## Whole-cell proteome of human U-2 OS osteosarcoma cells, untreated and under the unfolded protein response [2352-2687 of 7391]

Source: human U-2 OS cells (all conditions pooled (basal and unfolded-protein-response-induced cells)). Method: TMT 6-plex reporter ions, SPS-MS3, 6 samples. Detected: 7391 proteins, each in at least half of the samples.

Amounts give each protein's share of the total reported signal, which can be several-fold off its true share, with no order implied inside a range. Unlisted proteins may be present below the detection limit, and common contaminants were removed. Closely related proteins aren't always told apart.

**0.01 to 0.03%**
Alpha- and gamma-adaptin-binding protein p34 (AAGAB); Angio-associated migratory cell protein (AAMP); Protein AAR2 homolog (AAR2); L-aminoadipate-semialdehyde dehydrogenase-phosphopantetheinyl transferase (AASDHPPT); Protein AATF (AATF); Iron-sulfur clusters transporter ABCB7, mitochondrial (ABCB7); Long-chain-fatty-acid--CoA ligase 1 (ACSL1); Arf-GAP domain and FG repeat-containing protein 1 (AGFG1); Ferroptosis suppressor protein 1 (AIFM2); A-kinase anchor protein 1, mitochondrial (AKAP1); A-kinase anchor protein 8 (AKAP8); Chitobiosyldiphosphodolichol beta-mannosyltransferase (ALG1); Centrosome-associated protein ALMS1 (ALMS1); Serine/threonine-protein phosphatase 6 regulatory ankyrin repeat subunit C (ANKRD52); DNA dC->dU-editing enzyme APOBEC-3B (APOBEC3B).
Apolipoprotein L2 (APOL2); Aprataxin (APTX); Arf-GAP with Rho-GAP domain, ANK repeat and PH domain-containing protein 1 (ARAP1); Arginine and glutamate-rich protein 1 (ARGLU1); Rho GTPase-activating protein 5 (ARHGAP5); Rho guanine nucleotide exchange factor 18 (ARHGEF18); Armadillo repeat-containing protein 8 (ARMC8); Splicing regulator ARVCF (ARVCF); Outer mitochondrial transmembrane helix translocase (ATAD1); ATPase family AAA domain-containing protein 3A (ATAD3A); Arginyl-tRNA--protein transferase 1 (ATE1); Sodium/potassium-transporting ATPase subunit beta-3 (ATP1B3); V-type proton ATPase subunit S1 (ATP6AP1); V-type proton ATPase subunit D (ATP6V1D); Serine/threonine-protein kinase ATR (ATR).
BRCA2 and CDKN1A-interacting protein (BCCIP); B-cell lymphoma/leukemia 10 (BCL10); Bromodomain-containing protein 3 (BRD3); Mitotic checkpoint serine/threonine-protein kinase BUB1 (BUB1); Calcineurin-binding protein cabin-1 (CABIN1); Voltage-dependent calcium channel subunit alpha-2/delta-1 (CACNA2D1); Cell adhesion molecule 4 (CADM4); Calmodulin-regulated spectrin-associated protein 1 (CAMSAP1); Coiled-coil domain-containing protein 102A (CCDC102A); Coiled-coil domain-containing protein 12 (CCDC12); Coiled-coil domain-containing protein 134 (CCDC134); Coiled-coil domain-containing protein 137 (CCDC137); Coiled-coil domain-containing protein 50 (CCDC50); Coiled-coil domain-containing protein 9B (CCDC9B); Cyclin-K (CCNK).
CD59 glycoprotein (CD59); Cell division cycle protein 20 homolog (CDC20); Cell division control protein 45 homolog (CDC45); Cell division cycle-associated protein 2 (CDCA2); Borealin (CDCA8); Cyclin-dependent kinase 7 (CDK7); Cell surface hyaluronidase CEMIP2 (CEMIP2); Centromere protein H (CENPH); Centrosomal protein of 135 kDa (CEP135); Centrosomal protein 43 (CEP43); Chromodomain-helicase-DNA-binding protein 8 (CHD8); Chitinase domain-containing protein 1 (CHID1); Inhibitor of nuclear factor kappa-B kinase subunit alpha (CHUK); Cytoskeleton-associated protein 2-like (CKAP2L); Putative lipid scramblase CLPTM1 (CLPTM1).
UMP-CMP kinase (CMPK1); Protein canopy homolog 2 (CNPY2); Bifunctional coenzyme A synthase (COASY); Coilin (COIL); Coronin-1A (CORO1A); Cellular retinoic acid-binding protein 2 (CRABP2); Protein disulfide isomerase CRELD1 (CRELD1); Protein disulfide isomerase CRELD2 (CRELD2); Very large A-kinase anchor protein (CRYBG3); C-terminal-binding protein 2 (CTBP2); CBP80/20-dependent translation initiation factor (CTIF); NADH-cytochrome b5 reductase 3 (CYB5R3); Cytochrome c1, heme protein, mitochondrial (CYC1); DAZ-associated protein 1 (DAZAP1); Deoxycytidylate deaminase (DCTD).
D-dopachrome decarboxylase (DDT); ATP-dependent DNA helicase DDX31 (DDX31); Spliceosome RNA helicase DDX39B (DDX39B); Probable ATP-dependent RNA helicase DDX41 (DDX41); Deoxyhypusine synthase (DHPS); Protein diaphanous homolog 2 (DIAPH2); Disco-interacting protein 2 homolog B (DIP2B); Disks large-associated protein 4 (DLGAP4); DNA methyltransferase 1-associated protein 1 (DMAP1); DnaJ homolog subfamily C member 1 (DNAJC1); 2-(3-amino-3-carboxypropyl)histidine synthase subunit 2 (DPH2); Desmoglein-2 (DSG2); Enoyl-CoA delta isomerase 1, mitochondrial (ECI1); Enoyl-CoA delta isomerase 2 (ECI2); Enhancer of mRNA-decapping protein 3 (EDC3).
Probable RNA-binding protein EIF1AD (EIF1AD); Eukaryotic translation initiation factor 4E type 2 (EIF4E2); Eukaryotic translation initiation factor 4H (EIF4H); Eukaryotic translation initiation factor 6 (EIF6); ER membrane protein complex subunit 3 (EMC3); Endoplasmic reticulum membrane protein complex subunit 7 (EMC7); General transcription and DNA repair factor IIH helicase/translocase subunit XPB (ERCC3); Endoplasmic reticulum-Golgi intermediate compartment protein 1 (ERGIC1); Endoplasmic reticulum lectin 1 (ERLEC1); Exocyst complex component 2 (EXOC2); Exosome complex component RRP46 (EXOSC5); Exosome complex component RRP42 (EXOSC7); Exosome complex component RRP45 (EXOSC9); Fatty acyl-CoA reductase 1 (FAR1); F-box only protein 22 (FBXO22).
F-box only protein 7 (FBXO7); Four and a half LIM domains protein 1 (FHL1); Fragile X messenger ribonucleoprotein 1 (FMR1); Formin-binding protein 4 (FNBP4); Fibronectin type-III domain-containing protein 3A (FNDC3A); FYVE and coiled-coil domain-containing protein 1 (FYCO1); Lysosomal alpha-glucosidase (GAA); Transcriptional repressor p66-alpha (GATAD2A); Glutamine amidotransferase-like class 1 domain-containing protein 3, mitochondrial (GATD3); Zinc finger protein GLI2 (GLI2); Dihydroxyacetone phosphate acyltransferase (GNPAT); Golgi phosphoprotein 3 (GOLPH3); Golgi reassembly-stacking protein 2 (GORASP2); G patch domain-containing protein 4 (GPATCH4); Phospholipid hydroperoxide glutathione peroxidase GPX4 (GPX4).
Glycogen synthase kinase-3 alpha (GSK3A); Transcription initiation factor IIE subunit beta (GTF2E2); GTP-binding protein 10 (GTPBP10); Beta-glucuronidase (GUSB); Glucoside xylosyltransferase 1 (GXYLT1); Histone H2A type 1-J (H2AC14); Histone H2A.V (H2AZ2); Hydroxyacyl-coenzyme A dehydrogenase, mitochondrial (HADH); 3-hydroxyisobutyryl-CoA hydrolase, mitochondrial (HIBCH); Adenosine 5'-monophosphoramidase HINT1 (HINT1); Signal peptide peptidase (HM13); Non-histone chromosomal protein HMG-17 (HMGN2); Heterogeneous nuclear ribonucleoprotein A/B (HNRNPAB); Very-long-chain 3-oxoacyl-CoA reductase (HSD17B12); Isocitrate dehydrogenase [NADP], mitochondrial (IDH2).
Inosine-5'-monophosphate dehydrogenase 1 (IMPDH1); Integrator complex subunit 14 (INTS14); Importin-11 (IPO11); Interferon-stimulated 20 kDa exonuclease-like 2 (ISG20L2); Histone acetyltransferase KAT7 (KAT7); Lysine-specific demethylase 2A (KDM2A); Kinesin-like protein KIF21A (KIF21A); Kinesin-like protein KIF3B (KIF3B); Kinesin-like protein KIF7 (KIF7); KIF-binding protein (KIFBP); Histone-lysine N-methyltransferase 2A (KMT2A); Importin subunit alpha-5 (KPNA1); Importin subunit alpha-3 (KPNA4); Endoribonuclease LACTB2 (LACTB2); LanC-like protein 2 (LANCL2).
Leucine--tRNA ligase, mitochondrial (LARS2); Lysocardiolipin acyltransferase 1 (LCLAT1); Leucine carboxyl methyltransferase 1 (LCMT1); LEM domain-containing protein 2 (LEMD2); LIM domain-containing protein 1 (LIMD1); LIM domain only protein 7 (LMO7); U6 snRNA-associated Sm-like protein LSm2 (LSM2); Putative RNA-binding protein Luc7-like 1 (LUC7L); Putative RNA-binding protein Luc7-like 2 (LUC7L2); E3 ubiquitin-protein transferase MAEA (MAEA); Melanoma-associated antigen 1 (MAGEA1); Mucosa-associated lymphoid tissue lymphoma translocation protein 1 (MALT1); Dual specificity mitogen-activated protein kinase kinase 4 (MAP2K4); Mitogen-activated protein kinase kinase kinase 4 (MAP3K4); Mitogen-activated protein kinase 8 (MAPK8).
Methionine adenosyltransferase 2 subunit beta (MAT2B); Germinal-center associated nuclear protein (MCM3AP); Mediator of RNA polymerase II transcription subunit 15 (MED15); Mediator of RNA polymerase II transcription subunit 17 (MED17); Mediator of RNA polymerase II transcription subunit 23 (MED23); Protein MEMO1 (MEMO1); N(6)-adenosine-methyltransferase non-catalytic subunit METTL14 (METTL14); [F-actin]-monooxygenase MICAL2 (MICAL2); Mitotic interactor and substrate of PLK1 (MISP); ATPase MORC2 (MORC2); Large ribosomal subunit protein uL13m (MRPL13); Large ribosomal subunit protein uL16m (MRPL16); Large ribosomal subunit protein bL21m (MRPL21); Large ribosomal subunit protein mL50 (MRPL50); Small ribosomal subunit protein uS15m (MRPS15).
Small ribosomal subunit protein uS2m (MRPS2); Small ribosomal subunit protein bS1m (MRPS28); Myocardin-related transcription factor A (MRTFA); Asparaginyl-tRNA synthetase (NARS2); NBAS subunit of NRZ tethering complex (NBAS); Neutral cholesterol ester hydrolase 1 (NCEH1); BOS complex subunit NCLN (NCLN); Nicastrin (NCSTN); NADH dehydrogenase [ubiquinone] 1 alpha subcomplex subunit 7 (NDUFA7); Nexilin (NEXN); Nuclear factor of activated T-cells, cytoplasmic 1 (NFATC1); Protein NipSnap homolog 2 (NIPSNAP2); Nucleoside diphosphate kinase B (NME2); Glycylpeptide N-tetradecanoyltransferase 2 (NMT2); U3 small nucleolar RNA-associated protein NOL7 (NOL7).
NPC intracellular cholesterol transporter 2 (NPC2); Neuroplastin (NPTN); E3 SUMO-protein ligase NSE2 (NSMCE2); Cytosolic purine 5'-nucleotidase (NT5C2); Cytosolic 5'-nucleotidase 3A (NT5C3A); Bis(5'-nucleosyl)-tetraphosphatase [asymmetrical] (NUDT2); Nucleoporin p58/p45 (NUP58); OCIA domain-containing protein 1 (OCIAD1); Origin recognition complex subunit 5 (ORC5); Serine/threonine-protein kinase PAK 1 (PAK1); PAX3- and PAX7-binding protein 1 (PAXBP1); Pyruvate carboxylase, mitochondrial (PC); PCNA-associated factor (PCLAF); Pyruvate dehydrogenase protein X component, mitochondrial (PDHX); PDZ domain-containing protein 8 (PDZD8).
Peroxisomal targeting signal 1 receptor (PEX5); Serine/threonine-protein phosphatase PGAM5, mitochondrial (PGAM5); Phosphorylated adapter RNA export protein (PHAX); Phosphorylase b kinase regulatory subunit beta (PHKB); Pleckstrin-2 (PLEK2); Purine nucleoside phosphorylase (PNP); GDP-fucose protein O-fucosyltransferase 1 (POFUT1); GDP-fucose protein O-fucosyltransferase 2 (POFUT2); Protein O-glucosyltransferase 1 (POGLUT1); DNA polymerase alpha subunit B (POLA2); DNA-directed RNA polymerase I subunit RPA43 (POLR1F); DNA-directed RNA polymerase II subunit RPB4 (POLR2D); DNA-directed RNA polymerase, mitochondrial (POLRMT); Suppressor of SWI4 1 homolog (PPAN); Periphilin-1 (PPHLN1).
Protein phosphatase 1A (PPM1A); Protein phosphatase 1B (PPM1B); Protein phosphatase 1 regulatory subunit 21 (PPP1R21); Calcineurin subunit B type 1 (PPP3R1); Serine/threonine-protein phosphatase 4 regulatory subunit 3B (PPP4R3B); Protein kinase C iota type (PRKCI); Pre-mRNA-splicing factor 38B (PRPF38B); Ribose-phosphate pyrophosphokinase 1 (PRPS1); Proline-rich protein 11 (PRR11); PSME3-interacting protein (PSME3IP1); Proteasome inhibitor PI31 subunit (PSMF1); Proteasome assembly chaperone 2 (PSMG2); Prostaglandin F2 receptor negative regulator (PTGFRN); Uncharacterized protein FLJ45252 (Q6ZSR9); Dihydropteridine reductase (QDPR).
KH domain-containing RNA-binding protein QKI (QKI); Rab11 family-interacting protein 1 (RAB11FIP1); Ras-related protein Rab-34 (RAB34); Ras-related protein Rab-35 (RAB35); Rab GTPase-binding effector protein 1 (RABEP1); Rab GTPase-binding effector protein 2 (RABEP2); Rab GTPase-activating protein 1 (RABGAP1); Ras GTPase-activating protein 1 (RASA1); Pre-mRNA-splicing factor RBM22 (RBM22); RNA-binding protein 5 (RBM5); ATP-dependent DNA helicase Q4 (RECQL4); Rapamycin-insensitive companion of mTOR (RICTOR); RING finger protein 214 (RNF214); RNA polymerase II-associated protein 1 (RPAP1); Large ribosomal subunit protein eL22 (RPL22).
Ribonuclease P protein subunit p30 (RPP30); Ribosomal RNA-processing protein 8 (RRP8); Lysine-specific demethylase RSBN1L (RSBN1L); Deoxynucleoside triphosphate triphosphohydrolase SAMHD1 (SAMHD1); Sorting and assembly machinery component 50 homolog (SAMM50); SAP domain-containing ribonucleoprotein (SARNP); Secretory carrier-associated membrane protein 3 (SCAMP3); Saccharopine dehydrogenase-like oxidoreductase (SCCPDH); Septin-5 (SEPTIN5); Histone-lysine N-methyltransferase SETD1A (SETD1A); Splicing factor 3B subunit 5 (SF3B5); Endophilin-B2 (SH3GLB2); Serine hydroxymethyltransferase, cytosolic (SHMT1); Spindle and kinetochore-associated protein 3 (SKA3); SRA stem-loop-interacting RNA-binding protein, mitochondrial (SLIRP).
Ribosome biogenesis protein SLX9 homolog (SLX9); Stromal membrane-associated protein 1 (SMAP1); Structural maintenance of chromosomes protein 5 (SMC5); Survival motor neuron protein (SMN1); Vacuolar-sorting protein SNF8 (SNF8); Small nuclear ribonucleoprotein Sm D2 (SNRPD2); Beta-2-syntrophin (SNTB2); Sorting nexin-17 (SNX17); Spermatogenesis-associated protein 20 (SPATA20); Cytospin-B (SPECC1); Serum response factor-binding protein 1 (SRFBP1); Single-stranded DNA-binding protein, mitochondrial (SSBP1); Translocon-associated protein subunit alpha (SSR1); STAM-binding protein (STAMBP); Serine/threonine-protein kinase 4 (STK4).
Spermatid perinuclear RNA-binding protein (STRBP); Striatin-4 (STRN4); Syntaxin-5 (STX5); Syntaxin-binding protein 2 (STXBP2); Succinate--CoA ligase [ADP-forming] subunit beta, mitochondrial (SUCLA2); Succinate--CoA ligase [ADP/GDP-forming] subunit alpha, mitochondrial (SUCLG1); Transgelin (TAGLN); Ribosome quality control complex subunit TCF25 (TCF25); THO complex subunit 6 (THOC6); Transmembrane emp24 domain-containing protein 9 (TMED9); Thymosin beta-4 (TMSB4X); Thioredoxin-related transmembrane protein 2 (TMX2); Trinucleotide repeat-containing gene 6B protein (TNRC6B); Target of Myb1 membrane trafficking protein (TOM1); Mitochondrial import receptor subunit TOM40 homolog (TOMM40).
Trafficking protein particle complex subunit 4 (TRAPPC4); Tripartite motif-containing protein 5 (TRIM5); Multifunctional methyltransferase subunit TRM112-like protein (TRMT112); Thiosulfate sulfurtransferase (TST); Tuftelin (TUFT1); Terminal uridylyltransferase 7 (TUT7); Ubiquitin-conjugating enzyme E2 C (UBE2C); Ubiquitin-conjugating enzyme E2 N (UBE2N); Ubinuclein-1 (UBN1); Ubiquitin carboxyl-terminal hydrolase isozyme L3 (UCHL3); Cytochrome b-c1 complex subunit 7 (UQCRB); Unconventional prefoldin RPB5 interactor 1 (URI1); Uroporphyrinogen decarboxylase (UROD); Ubiquitin carboxyl-terminal hydrolase 16 (USP16); Ubiquitin carboxyl-terminal hydrolase 36 (USP36).
U3 small nucleolar RNA-associated protein 15 homolog (UTP15); Deubiquitinating protein VCPIP1 (VCPIP1); Spermatogenesis-defective protein 39 homolog (VIPAS39); Protein virilizer homolog (VIRMA); Vacuolar protein sorting-associated protein 18 homolog (VPS18); WD repeat and FYVE domain-containing protein 1 (WDFY1); pre-mRNA 3' end processing protein WDR33 (WDR33); tRNA (34-2'-O)-methyltransferase regulator WDR6 (WDR6); WD repeat-containing protein 74 (WDR74); Wolframin (WFS1); Exportin-6 (XPO6); Y-box-binding protein 1 (YBX1); Tyrosine-protein kinase Yes (YES1); YTH domain-containing protein 1 (YTHDC1); 3'-5' RNA helicase YTHDC2 (YTHDC2).
YTH domain-containing family protein 2 (YTHDF2); Zinc finger E-box-binding homeobox 1 (ZEB1); Zinc finger protein 512 (ZNF512); Cytoplasmic 60S subunit biogenesis factor ZNF622 (ZNF622); Zinc finger protein 830 (ZNF830); NFX1-type zinc finger-containing protein 1 (ZNFX1).